== Phosphorylation changes from the pan-SGK inhibitor 14H in IGF1-stimulated human HEK293 cells (1 to 137 of 274) ==

HEK293 cells were serum-starved, treated for 1 h with 14H, a small-molecule inhibitor of all three SGK isoforms, or with vehicle, and then stimulated with IGF1 for 15 min. SGK3 is recruited to endosomes through its PX domain binding PtdIns(3)P and shares the RxRxxS/T substrate motif with Akt. Phosphopeptides were enriched and quantified with isobaric tags.

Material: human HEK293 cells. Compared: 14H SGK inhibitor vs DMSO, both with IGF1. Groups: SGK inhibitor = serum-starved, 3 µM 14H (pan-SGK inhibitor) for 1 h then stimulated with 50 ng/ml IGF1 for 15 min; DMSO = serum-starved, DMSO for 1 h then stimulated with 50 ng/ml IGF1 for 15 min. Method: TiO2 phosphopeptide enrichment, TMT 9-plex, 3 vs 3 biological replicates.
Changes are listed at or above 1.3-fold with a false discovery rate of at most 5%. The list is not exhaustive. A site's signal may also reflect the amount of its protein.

Of 15423 phosphorylation sites compared, 63 were higher and 211 lower in “SGK inhibitor” than in “DMSO”.

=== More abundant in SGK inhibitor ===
• NCAM1 S784 [P13591]; 3.6x, 3/3 agree
• MPZL1 S221 [O95297]; 3.6x, 3/3 agree
• RERE S577 [Q9P2R6]; 3.1x, 3/3 agree
• ADD3 T653 [Q9UEY8]; 2.9x, 3/3 agree
• ADD3 T654 [Q9UEY8]; 2.8x, 3/3 agree
• AFDN S1238 [P55196]; 2.8x, 3/3 agree
• TRAPPC12 S182 [Q8WVT3]; 2.8x, 3/3 agree
• FARP2 S428 [O94887]; 2.7x, 3/3 agree
• TBC1D5 S544 [Q92609]; 2.6x, 3/3 agree
• SGTA S305 [O43765]; 2.5x, 3/3 agree
• RANBP2 S1955 [P49792]; 2.4x, 3/3 agree
• STMN1 S46 [P16949]; 2.3x, 3/3 agree
• SORBS1 S484 [Q9BX66]; 2.3x, 3/3 agree
• EIF4B S418 [P23588]; 2.1x, 3/3 agree
• VPS50 S585 and/or T588 [Q96JG6]; 2x, 3/3 agree
• EIF4B T420 [P23588]; 1.9x, 3/3 agree
• CD276 S525 [Q5ZPR3]; 1.9x, 3/3 agree
• HECA S244 and/or S250 [Q9UBI9]; 1.9x, 3/3 agree
• BORCS7 S45 [Q96B45]; 1.9x, 3/3 agree
• CDK16 S82 [Q00536]; 1.9x, 3/3 agree
• CDK2 Y15 [P24941]; 1.8x, 3/3 agree
• CDK1 Y15 [P06493]; 1.8x, 3/3 agree
• UBAP2L S131 [Q14157]; 1.7x, 3/3 agree
• RPS6KA1 S380 [Q15418]; 1.7x, 3/3 agree
• ERBIN S872 [Q96RT1]; 1.7x, 3/3 agree
• PRR5 S240 [P85299]; 1.7x, 3/3 agree
• OSBPL10 S56 [Q9BXB5]; 1.7x, 3/3 agree
• TMEM184B S388 [Q9Y519]; 1.7x, 3/3 agree
• ARVCF S345 and/or S348 [O00192]; 1.7x, 3/3 agree
• BTRC S127 [Q9Y297]; 1.7x, 3/3 agree
• ITSN1 S978 [Q15811]; 1.7x, 3/3 agree
• ANAPC1 S563 [Q9H1A4]; 1.7x, 3/3 agree
• GIGYF1 S157 [O75420]; 1.7x, 3/3 agree
• GIGYF2 S201 [Q6Y7W6]; 1.6x, 3/3 agree
• GIGYF2 S160 [Q6Y7W6]; 1.6x, 3/3 agree
• ZFYVE28 S392 [Q9HCC9]; 1.6x, 3/3 agree
• MAPK1 Y187 [P28482]; 1.6x, 3/3 agree
• MAP4 T942 [P27816]; 1.6x, 3/3 agree
• ARMCX3 S67 [Q9UH62]; 1.6x, 3/3 agree
• ADD2 S530 [P35612]; 1.6x, 3/3 agree
• ANAPC1 S547 and/or S555 [Q9H1A4]; 1.6x, 3/3 agree
• SNX27 S51 [Q96L92]; 1.6x, 3/3 agree
• SH3PXD2A S1019 [Q5TCZ1]; 1.5x, 3/3 agree
• FNBP1 T294 [Q96RU3]; 1.5x, 3/3 agree
• FNBP1 S303 [Q96RU3]; 1.5x, 3/3 agree
• SPTBN1 S2165 [Q01082]; 1.5x, 3/3 agree
• EIF4B S422 [P23588]; 1.5x, 3/3 agree
• ABL1 S808 [P00519]; 1.5x, 3/3 agree
• SH3PXD2A S1016 [Q5TCZ1]; 1.5x, 3/3 agree
• ARHGEF11 S635 [O15085]; 1.5x, 3/3 agree
• GIGYF1 S638 [O75420]; 1.5x, 3/3 agree
• EEPD1 S16 and/or S19 [Q7L9B9]; 1.5x, 3/3 agree
• CLN6 S33 [Q9NWW5]; 1.5x, 3/3 agree
• RAB11FIP1 S343 [Q6WKZ4]; 1.5x, 3/3 agree
• EIF4B S425 [P23588]; 1.5x, 3/3 agree
• FNBP1 S299 [Q96RU3]; 1.5x, 3/3 agree
• CEP170 T174 [Q5SW79]; 1.5x, 3/3 agree
• GAPVD1 S902 [Q14C86]; 1.4x, 3/3 agree
• MAP4 T927 [P27816]; 1.4x, 3/3 agree
• TXLNA S515 [P40222]; 1.4x, 3/3 agree
• BCL2L11 S86 [O43521]; 1.4x, 3/3 agree
• DVL1 S625 [O14640]; 1.4x, 3/3 agree
• IRS2 S736 [Q9Y4H2]; 1.3x, 3/3 agree

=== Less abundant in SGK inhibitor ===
• STX7 S126 [O15400]; 6.7x, 3/3 agree
• STX12 S139 [Q86Y82]; 6.6x, 3/3 agree
• RASAL2 S758 [Q9UJF2]; 5.3x, 3/3 agree
• TBC1D5 S44 [Q92609]; 5x, 3/3 agree
• STX12 S142 [Q86Y82]; 4.7x, 3/3 agree
• STX7 S131 [O15400]; 4.4x, 3/3 agree
• STX7 S129 [O15400]; 4.3x, 3/3 agree
• RAB11FIP1 S529 [Q6WKZ4]; 4.2x, 3/3 agree
• CAST S366 [P20810]; 4.1x, 3/3 agree
• ARHGEF17 S914 [Q96PE2]; 3.6x, 3/3 agree
• FARP2 S439 [O94887]; 3.5x, 3/3 agree
• EML4 S200 and/or T201 [Q9HC35]; 3.4x, 3/3 agree
• BAIAP2L1 S255 [Q9UHR4]; 3.4x, 3/3 agree
• HNRNPM S452 [P52272]; 3.3x, 3/3 agree
• POLR2M S50 [Q6EEV4-2]; 3.1x, 3/3 agree
• RAB11FIP5 S188 [Q9BXF6]; 3x, 3/3 agree
• NDRG1 S326 [Q92597]; 3x, 3/3 agree
• BAIAP2L1 T257 [Q9UHR4]; 3x, 3/3 agree
• BAIAP2L1 S261 [Q9UHR4]; 2.9x, 3/3 agree
• CDKL5 Y171 [O76039]; 2.9x, 3/3 agree
• ARAF T253 [P10398]; 2.8x, 3/3 agree
• TAOK1 S421 [Q7L7X3]; 2.8x, 3/3 agree
• MAPKBP1 S18 and/or S20 [O60336]; 2.8x, 3/3 agree
• TBC1D5 S730 [Q92609]; 2.7x, 3/3 agree
• PHLDB1 S489 [Q86UU1]; 2.6x, 3/3 agree
• SORBS3 S530 [O60504]; 2.6x, 3/3 agree
• AMOTL1 S906 [Q8IY63]; 2.6x, 3/3 agree
• ITSN1 S315 [Q15811]; 2.6x, 3/3 agree
• MARK2 S456 [Q7KZI7]; 2.5x, 3/3 agree
• FSD1 T322 and/or S324 [Q9BTV5]; 2.5x, 3/3 agree
• ARAF S257 [P10398]; 2.5x, 3/3 agree
• ADAM9 T761 [Q13443]; 2.5x, 3/3 agree
• ARFGEF1 S1079 [Q9Y6D6]; 2.5x, 3/3 agree
• ROBO1 S1055 [Q9Y6N7]; 2.5x, 3/3 agree
• ABL2 S620 [P42684]; 2.4x, 3/3 agree
• CDK16 S95 [Q00536]; 2.4x, 3/3 agree
• BMP2K S1111 [Q9NSY1]; 2.4x, 3/3 agree
• LIMK1 S298 [P53667]; 2.4x, 3/3 agree
• LIMK1 S310 [P53667]; 2.3x, 3/3 agree
• AGFG1 S181 [P52594]; 2.3x, 3/3 agree
• USP31 S1206 [Q70CQ4]; 2.3x, 3/3 agree
• STIM1 S575 [Q13586]; 2.3x, 3/3 agree
• SOWAHC S213 [Q53LP3]; 2.3x, 3/3 agree
• ARHGEF40 S262 [Q8TER5]; 2.3x, 3/3 agree
• NEDD4L S475 [Q96PU5]; 2.3x, 3/3 agree
• NEDD4L S487 [Q96PU5]; 2.3x, 3/3 agree
• PKP3 S183 [Q9Y446]; 2.3x, 3/3 agree
• ADAM9 S758 [Q13443]; 2.3x, 3/3 agree
• TANC1 S67 [Q9C0D5]; 2.3x, 3/3 agree
• SLC6A15 S683 [Q9H2J7]; 2.2x, 3/3 agree
• CDK16 S480 [Q00536]; 2.2x, 3/3 agree
• ARFGEF2 S277 [Q9Y6D5]; 2.2x, 3/3 agree
• COBLL1 T254 [Q53SF7]; 2.2x, 3/3 agree
• ARHGAP21 S616 [Q5T5U3]; 2.2x, 3/3 agree
• NEDD4L S479 and/or S483 [Q96PU5]; 2.2x, 3/3 agree
• RAB12 S21 [Q6IQ22]; 2.2x, 3/3 agree
• PARD3B S352 [Q8TEW8]; 2.2x, 3/3 agree
• COBLL1 T260 [Q53SF7]; 2.1x, 3/3 agree
• NAV1 S763 [Q8NEY1]; 2.1x, 3/3 agree
• KIF21A S1239 [Q7Z4S6]; 2.1x, 3/3 agree
• PALM T145 [O75781]; 2.1x, 3/3 agree
• FKBP15 S348 [Q5T1M5]; 2.1x, 3/3 agree
• CHEK2 S260 [O96017]; 2.1x, 3/3 agree
• ATXN2 S624 [Q99700]; 2.1x, 3/3 agree
• PALM T141 [O75781]; 2.1x, 3/3 agree
• PKP2 S102 [Q99959]; 2.1x, 3/3 agree
• ERC1 S17 [Q8IUD2]; 2.1x, 3/3 agree
• SOWAHA S251 [Q2M3V2]; 2.1x, 3/3 agree
• BMP2K S1114 [Q9NSY1]; 2x, 3/3 agree
• EPB41L1 S541 and/or S544 [Q9H4G0]; 2x, 3/3 agree
• ARHGEF11 T672 [O15085]; 2x, 3/3 agree
• HECW2 S1171 [Q9P2P5]; 2x, 3/3 agree
• YOD1 S129 [Q5VVQ6]; 2x, 3/3 agree
• EFCAB7 S200 and/or S206 and/or S212 [A8K855]; 2x, 3/3 agree

The strongest decreases are on the endosomal SNAREs syntaxin-7 S126 and syntaxin-12 S139. Further syntaxin sites (syntaxin-7 S129 and S131, syntaxin-12 S142) are among the largest falls, alongside RASAL2 and endosome and trafficking regulators such as TBC1D5, RAB11FIP1 and RAB11FIP5. The established SGK substrate site NDRG1 S326 also falls. Increased sites, including CDK1 and CDK2 Y15, may reflect feedback or off-target actions of the inhibitor and not direct SGK substrates.